Title: Cysteine synthase 1 (cysl-1) in Caenorhabditis elegans [Q93244]

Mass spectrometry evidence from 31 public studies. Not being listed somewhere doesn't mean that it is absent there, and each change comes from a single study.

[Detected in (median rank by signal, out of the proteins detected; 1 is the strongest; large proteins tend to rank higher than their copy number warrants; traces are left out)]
• larva	no. 460 of 3300 (1 study)
• whole animal	no. 620 of 4700 (4 studies, 450 to 1300)
• dauer larva	no. 520 of 3100 (1 study)
• young adult	no. 680 of 5200 (2 studies, 400 to 960)
• whole body	no. 700 of 4900 (10 studies, middle half 650 to 1100)
• L4 larva	no. 730 of 3800 (2 studies, 680 to 770)
• whole organism	no. 980 of 4100 (6 studies, 470 to 1200)
• gravid adult	no. 970 of 3400 (1 study)
• adult worm	no. 770 of 2100 (1 study)
• whole worm	no. 930 of 1400 (1 study)
• gonad	no. 1400 of 2500 (1 study)

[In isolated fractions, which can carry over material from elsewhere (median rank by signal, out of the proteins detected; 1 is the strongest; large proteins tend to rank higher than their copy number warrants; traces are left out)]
• whole-animal lysate, soluble fraction	no. 390 of 4000 (1 study)
• whole animal, insoluble fraction	no. 930 of 3900 (1 study)

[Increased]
• daf-2(e1370) vs wild type, both at day 15 of adulthood, in whole adult C. elegans worms: 2.7-fold (n=4)

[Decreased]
• adult day 10 vs adult day 1, in single whole adult Caenorhabditis elegans worms: 1.6-fold (n=10)
• adult day 10 vs adult day 5, in single whole adult Caenorhabditis elegans worms: 1.7-fold (n=10)
• day 6 vs day 0, wild type, in insoluble protein aggregates from Caenorhabditis elegans: 1.6-fold (n=3)
• day 15 vs day 1 of adulthood, wild type, in whole adult C. elegans worms: 2.2-fold (n=4)

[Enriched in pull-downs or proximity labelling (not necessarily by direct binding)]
• TurboID::NPP-14 pull-down vs TurboID::PIE-1 3'UTR control, in TurboID proximity-labelling pull-downs from adult Caenorhabditis elegans: 4.1-fold (n=3)

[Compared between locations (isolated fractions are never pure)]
• gonad vs intestine, single-worm tissue, in Caenorhabditis elegans: 5.5-fold higher (n=6)